Sorting nexin (SNX9), Sus scrofa

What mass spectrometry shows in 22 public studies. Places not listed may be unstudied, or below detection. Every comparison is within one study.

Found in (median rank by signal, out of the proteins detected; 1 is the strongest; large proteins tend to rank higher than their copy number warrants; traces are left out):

- oocytes  no. 540 of 1700 (1 study)
- small intestine submucosa  no. 580 of 1300 (1 study)
- lung  no. 1100 of 4200 (2 studies, 970 to 1100)
- right ventricle  no. 1300 of 5000 (1 study)
- distal colon  no. 1100 of 3200 (1 study)
- left atrium  no. 1400 of 5200 (1 study)
- left ventricle  no. 1400 of 5000 (1 study)
- right atrium  no. 1400 of 5200 (1 study)
- anterior pituitary cells  no. 1600 of 6400 (1 study)
- lung lower lobe  no. 1200 of 3200 (1 study)
- pancreatic ductal organoids  no. 2000 of 8300 (1 study)
- proximal colon  no. 1400 of 3500 (1 study)
- lung upper lobe  no. 1300 of 2900 (1 study)
- lung  no. 1700 of 4600 (1 study)
- artery  no. 1200 of 2100 (1 study)
- stomach fundus  no. 1300 of 2400 (1 study)
- endometrium  no. 2000 of 5100 (1 study)
- airway leukocytes  no. 1400 of 2400 (1 study)
- pancreas  no. 2300 of 6500 (2 studies, 2000 to 2600)
- duodenum  no. 1700 of 3500 (1 study)
- kidney  no. 1700 of 3300 (1 study)
- cecum  no. 1700 of 3500 (1 study)
- liver  no. 2200 of 5600 (1 study)
- longissimus dorsi muscle  no. 2100 of 5100 (1 study)
- heart  no. 1600 of 2400 (1 study)
- stomach pylorus  no. 1900 of 3000 (1 study)
- ileum  no. 2000 of 3300 (1 study)
- caudate nucleus  no. 2500 of 5100 (1 study)
- granulosa cells  no. 2100 of 3100 (1 study)
- heart left ventricle  no. 2200 of 3500 (1 study)
- cerebral cortex  no. 2700 of 4600 (1 study)
- pituitary gland  no. 3300 of 6400 (1 study)